Cavia porcellus PIEZO1 – Piezo-type mechanosensitive ion channel component

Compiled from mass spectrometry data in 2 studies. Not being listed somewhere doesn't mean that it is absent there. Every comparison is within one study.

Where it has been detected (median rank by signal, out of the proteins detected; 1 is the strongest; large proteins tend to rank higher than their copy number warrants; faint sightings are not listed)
- sclera — rank 3400 of 6100 (1 study)
- choroid — rank 4400 of 6700 (1 study)

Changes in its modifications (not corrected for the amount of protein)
- S1685 phosphorylation (XP_013001438.1): aortic constriction plus isoproterenol heart failure vs sham control [left ventricle free wall of guinea pig hearts]: 1.5x higher (n=4)